== alaS, Alanine--tRNA ligase in Clostridioides difficile [Q18BE7] ==

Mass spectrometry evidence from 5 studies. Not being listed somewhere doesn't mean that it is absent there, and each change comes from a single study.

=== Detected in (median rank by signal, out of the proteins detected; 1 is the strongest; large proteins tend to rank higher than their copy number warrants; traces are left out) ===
  spores — no. 73 of 1100 (1 study)
  cultured cells (Clostridioides difficile with Agathobacter rectalis) — no. 220 of 1700 (1 study)
  cultured cells — no. 280 of 1600 (3 studies, 190 to 410)

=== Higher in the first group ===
  spores vs vegetative cells [spores of Clostridioides difficile 630 vs vegetative cells of Clostridioides difficile 630 grown in culture]: 1.9x (n=3)